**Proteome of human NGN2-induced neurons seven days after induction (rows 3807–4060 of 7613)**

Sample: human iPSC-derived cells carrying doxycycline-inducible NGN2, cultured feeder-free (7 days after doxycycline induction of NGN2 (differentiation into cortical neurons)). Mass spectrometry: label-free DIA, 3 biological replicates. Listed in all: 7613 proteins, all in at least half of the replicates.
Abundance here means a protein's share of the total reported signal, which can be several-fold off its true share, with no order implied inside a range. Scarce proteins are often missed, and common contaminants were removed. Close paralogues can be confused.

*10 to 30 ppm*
symbol	protein_name
AATF	Protein AATF
ABCB8	Mitochondrial potassium channel ATP-binding subunit
ABLIM1	Actin-binding LIM protein 1
ADAM11	Disintegrin and metalloproteinase domain-containing protein 11
AIF1L	Allograft inflammatory factor 1-like
AKAP8	A-kinase anchor protein 8
ALKBH4	Alpha-ketoglutarate-dependent dioxygenase alkB homolog 4
ALS2	Alsin
ANAPC7	Anaphase-promoting complex subunit 7
ANKRD28	Serine/threonine-protein phosphatase 6 regulatory ankyrin repeat subunit A
ANKRD46	Ankyrin repeat domain-containing protein 46
AP4S1	AP-4 complex subunit sigma-1
APAF1	Apoptotic protease-activating factor 1
APH1A	Gamma-secretase subunit APH-1A
ARFGEF3	Brefeldin A-inhibited guanine nucleotide-exchange protein 3
ARID2	AT-rich interactive domain-containing protein 2
ARL6	ADP-ribosylation factor-like protein 6
ARPIN	Arpin
ARRB1	Beta-arrestin-1
ASAP1	Arf-GAP with SH3 domain, ANK repeat and PH domain-containing protein 1
ASIC4	Acid-sensing ion channel 4
BAX	Apoptosis regulator BAX
BCAM	Basal cell adhesion molecule
BICD1	Protein bicaudal D homolog 1
BORCS5	BLOC-1-related complex subunit 5
BTRC	F-box/WD repeat-containing protein 1A
CACNA2D2	Voltage-dependent calcium channel subunit alpha-2/delta-2
CACNB2	Voltage-dependent L-type calcium channel subunit beta-2
CALD1	Caldesmon
CAMSAP2	Calmodulin-regulated spectrin-associated protein 2
CBLB	E3 ubiquitin-protein ligase CBL-B
CBR4	3-oxoacyl-[acyl-carrier-protein] reductase
CCDC90B	Coiled-coil domain-containing protein 90B, mitochondrial
CCNK	Cyclin-K
CD9	CD9 antigen
CDC40	Pre-mRNA-processing factor 17
CHD1L	Chromodomain-helicase-DNA-binding protein 1-like
CHMP1B	Charged multivesicular body protein 1b
CLCC1	Chloride channel CLIC-like protein 1
CLIP1	CAP-Gly domain-containing linker protein 1
CLP1	Polyribonucleotide 5'-hydroxyl-kinase Clp1
CNPY4	Protein canopy homolog 4
COG1	Conserved oligomeric Golgi complex subunit 1
COG2	Conserved oligomeric Golgi complex subunit 2
COG6	Conserved oligomeric Golgi complex subunit 6
COG8	Conserved oligomeric Golgi complex subunit 8
COIL	Coilin
COLGALT2	Procollagen galactosyltransferase 2
COQ8A	Atypical kinase COQ8A, mitochondrial
CRTC1	CREB-regulated transcription coactivator 1
CYB5R2	NADH-cytochrome b5 reductase 2
CYTH2	Cytohesin-2
DAZAP1	DAZ-associated protein 1
DERA	Deoxyribose-phosphate aldolase
DHX37	Probable ATP-dependent RNA helicase DHX37
DIPK2A	Divergent protein kinase domain 2A
DNAJB5	DnaJ homolog subfamily B member 5
DNAJC6	Auxilin
DOCK10	Dedicator of cytokinesis protein 10
DSG2	Desmoglein-2
DYNC1I1	Cytoplasmic dynein 1 intermediate chain 1
DYRK1A	Dual specificity tyrosine-phosphorylation-regulated kinase 1A
EDEM3	ER degradation-enhancing alpha-mannosidase-like protein 3
EHMT1	Histone-lysine N-methyltransferase EHMT1
ELOA	Elongin-A
EPM2AIP1	EPM2A-interacting protein 1
ERAL1	GTPase Era, mitochondrial
FAM120B	Constitutive coactivator of peroxisome proliferator-activated receptor gamma
FAM168A	Protein FAM168A
FBXO45	F-box/SPRY domain-containing protein 1
FKBP11	Peptidyl-prolyl cis-trans isomerase FKBP11
FLVCR1	Choline/ethanolamine transporter FLVCR1
FNTB	Protein farnesyltransferase subunit beta
FRY	Protein furry homolog
GCAT	2-amino-3-ketobutyrate coenzyme A ligase, mitochondrial
GCLM	Glutamate--cysteine ligase regulatory subunit
GEMIN2	Gem-associated protein 2
GEMIN6	Gem-associated protein 6
GOLGA5	Golgin subfamily A member 5
GOLGB1	Golgin subfamily B member 1
GPRIN1	G protein-regulated inducer of neurite outgrowth 1
GRAMD4	GRAM domain-containing protein 4
GRM2	Metabotropic glutamate receptor 2
GSTCD	Glutathione S-transferase C-terminal domain-containing protein
GTPBP10	GTP-binding protein 10
HECTD1	E3 ubiquitin-protein ligase HECTD1
HERC1	Probable E3 ubiquitin-protein ligase HERC1
HMGCL	Hydroxymethylglutaryl-CoA lyase, mitochondrial
HOMER3	Homer protein homolog 3
HPDL	4-hydroxyphenylpyruvate dioxygenase-like protein
HYCC1	Hyccin
IAH1	Isoamyl acetate-hydrolyzing esterase 1 homolog
INPPL1	Phosphatidylinositol 3,4,5-trisphosphate 5-phosphatase 2
INTS13	Integrator complex subunit 13
INTS4	Integrator complex subunit 4
INTS7	Integrator complex subunit 7
IRF2BP2	Interferon regulatory factor 2-binding protein 2
ITFG1	T-cell immunomodulatory protein
ITGA3	Integrin alpha-3
ITPA	Inosine triphosphate pyrophosphatase
KLHL13	Kelch-like protein 13
L1RE1	LINE-1 retrotransposable element ORF1 protein
LEO1	RNA polymerase-associated protein LEO1
MAEA	E3 ubiquitin-protein transferase MAEA
MAN2B2	Epididymis-specific alpha-mannosidase
MANEAL	Glycoprotein endo-alpha-1,2-mannosidase-like protein
MARCKSL1	MARCKS-related protein
MBD3	Methyl-CpG-binding domain protein 3
MEAF6	Chromatin modification-related protein MEAF6
MECR	Enoyl-[acyl-carrier-protein] reductase, mitochondrial
MED22	Mediator of RNA polymerase II transcription subunit 22
MED30	Mediator of RNA polymerase II transcription subunit 30
MFN1	Mitofusin-1
MIA2	Melanoma inhibitory activity protein 2
MPHOSPH10	U3 small nucleolar ribonucleoprotein protein MPP10
MPHOSPH6	M-phase phosphoprotein 6
MRPL32	Large ribosomal subunit protein bL32m
MRPL34	Large ribosomal subunit protein bL34m
MT-ND5	NADH-ubiquinone oxidoreductase chain 5
MTCL1	Microtubule cross-linking factor 1
MVB12B	Multivesicular body subunit 12B
MYO1D	Unconventional myosin-Id
NCKIPSD	NCK-interacting protein with SH3 domain
NCOA7	Nuclear receptor coactivator 7
NCOR2	Nuclear receptor corepressor 2
NDUFAB1	Acyl carrier protein, mitochondrial
NEGR1	Neuronal growth regulator 1
NELFA	Negative elongation factor A
NEU1	Sialidase-1
NISCH	Nischarin
NKRF	NF-kappa-B-repressing factor
NKTR	NK-tumor recognition protein
NLGN4Y	Neuroligin-4, Y-linked
NME7	Nucleoside diphosphate kinase homolog 7
NSUN5	28S rRNA (cytosine-C(5))-methyltransferase
NT5C3A	Cytosolic 5'-nucleotidase 3A
NUP35	Nucleoporin NUP35
NXT2	NTF2-related export protein 2
ORC5	Origin recognition complex subunit 5
OTULIN	Ubiquitin thioesterase otulin
PAG1	Phosphoprotein associated with glycosphingolipid-enriched microdomains 1
PARD6A	Partitioning defective 6 homolog alpha
PARG	Poly(ADP-ribose) glycohydrolase
PARL	Presenilin-associated rhomboid-like protein, mitochondrial
PDF	Peptide deformylase, mitochondrial
PDXK	Pyridoxal kinase
PEX5	Peroxisomal targeting signal 1 receptor
PHACTR4	Phosphatase and actin regulator 4
PHF6	PHD finger protein 6
PIH1D1	PIH1 domain-containing protein 1
PIK3R4	Phosphoinositide 3-kinase regulatory subunit 4
PIP4P1	Type 1 phosphatidylinositol 4,5-bisphosphate 4-phosphatase
PITPNC1	Cytoplasmic phosphatidylinositol transfer protein 1
PLCD1	1-phosphatidylinositol 4,5-bisphosphate phosphodiesterase delta-1
PLCL2	Inactive phospholipase C-like protein 2
PLIN3	Perilipin-3
PLXNB2	Plexin-B2
PNISR	Arginine/serine-rich protein PNISR
POLR3C	DNA-directed RNA polymerase III subunit RPC3
POMK	Protein O-mannose kinase
POP4	Ribonuclease P protein subunit p29
PPAN	Suppressor of SWI4 1 homolog
PPFIA1	Liprin-alpha-1
PPIE	Peptidyl-prolyl cis-trans isomerase E
PRKCZ	Protein kinase C zeta type
PRMT3	Protein arginine N-methyltransferase 3
PSMD10	26S proteasome non-ATPase regulatory subunit 10
PTGFRN	Prostaglandin F2 receptor negative regulator
PTGR3	Prostaglandin reductase 3
QRICH1	Transcriptional regulator QRICH1
RAB13	Ras-related protein Rab-13
RAB33A	Ras-related protein Rab-33A
RAD1	Cell cycle checkpoint protein RAD1
RAP1GAP2	Rap1 GTPase-activating protein 2
RBKS	Ribokinase
RBM27	RNA-binding protein 27
RCOR1	REST corepressor 1
RETREG3	Reticulophagy regulator 3
RNF2	E3 ubiquitin-protein ligase RING2
RNF25	E3 ubiquitin-protein ligase RNF25
ROR2	Tyrosine-protein kinase transmembrane receptor ROR2
RRAGC	Ras-related GTP-binding protein C
RTF2	Replication termination factor 2
RUFY1	RUN and FYVE domain-containing protein 1
SAP30BP	SAP30-binding protein
SARDH	Sarcosine dehydrogenase, mitochondrial
SCRN3	Secernin-3
SDAD1	Protein SDA1 homolog
SDK1	Protein sidekick-1
SDSL	Serine dehydratase-like
SLC25A15	Mitochondrial ornithine transporter 1
SLC37A4	Glucose-6-phosphate exchanger SLC37A4
SLC38A2	Sodium-coupled neutral amino acid symporter 2
SLC38A7	Sodium-coupled neutral amino acid transporter 7
SLC44A3	Choline transporter-like protein 3
SLC52A2	Solute carrier family 52, riboflavin transporter, member 2
SLC67A1	Solute carrier family 67 member A1
SLC9A6	Sodium/hydrogen exchanger 6
SLIT1	Slit homolog 1 protein
SMC4	Structural maintenance of chromosomes protein 4
SMG1	Serine/threonine-protein kinase SMG1
SMG8	Nonsense-mediated mRNA decay factor SMG8
SMYD3	Histone-lysine N-methyltransferase SMYD3
SNX24	Sorting nexin-24
SORBS2	Sorbin and SH3 domain-containing protein 2
SORCS2	VPS10 domain-containing receptor SorCS2
SOS1	Son of sevenless homolog 1
SPAG7	Sperm-associated antigen 7
SPATS2	Spermatogenesis-associated serine-rich protein 2
SRBD1	S1 RNA-binding domain-containing protein 1
STK38L	Serine/threonine-protein kinase 38-like
STX18	Syntaxin-18
SUMO3	Small ubiquitin-related modifier 3
SWAP70	Switch-associated protein 70
TENM4	Teneurin-4
THAP11	THAP domain-containing protein 11
THSD7A	Thrombospondin type-1 domain-containing protein 7A
TM9SF1	Transmembrane 9 superfamily member 1
TMEM109	Voltage-gated monoatomic cation channel TMEM109
TMEM169	Transmembrane protein 169
TMEM181	Transmembrane protein 181
TMTC4	Protein O-mannosyl-transferase TMTC4
TNIK	TRAF2 and NCK-interacting protein kinase
TRABD	TraB domain-containing protein
TRAPPC10	Trafficking protein particle complex subunit 10
TRIP4	Activating signal cointegrator 1
TUBGCP4	Gamma-tubulin complex component 4
TUSC2	Tumor suppressor candidate 2
UBAC2	Ubiquitin-associated domain-containing protein 2
UNC119B	Protein unc-119 homolog B
UNCX	Homeobox protein unc-4 homolog
UQCC6	Ubiquinol-cytochrome c reductase complex assembly factor 6
UTP3	Something about silencing protein 10
VIRMA	Protein virilizer homolog
VKORC1L1	Vitamin K epoxide reductase complex subunit 1-like protein 1
VMA22	Vacuolar ATPase assembly protein VMA22
VPS50	Syndetin
WAC	WW domain-containing adapter protein with coiled-coil
WDR33	pre-mRNA 3' end processing protein WDR33
WDR41	WD repeat-containing protein 41
WDR91	WD repeat-containing protein 91
WIPI1	WD repeat domain phosphoinositide-interacting protein 1
XKR4	XK-related protein 4
YME1L1	ATP-dependent zinc metalloprotease YME1L1
YTHDC2	3'-5' RNA helicase YTHDC2
ZC3H18	Zinc finger CCCH domain-containing protein 18
ZC3H4	Zinc finger CCCH domain-containing protein 4
ZC3HC1	Zinc finger C3HC-type protein 1
ZFAND1	AN1-type zinc finger protein 1
ZFYVE1	Zinc finger FYVE domain-containing protein 1
ZNF22	Zinc finger protein 22
ZNF618	Zinc finger protein 618
ZNG1B/ZNG1A	Zinc-regulated GTPase metalloprotein activator 1B
ZNRD2	Protein ZNRD2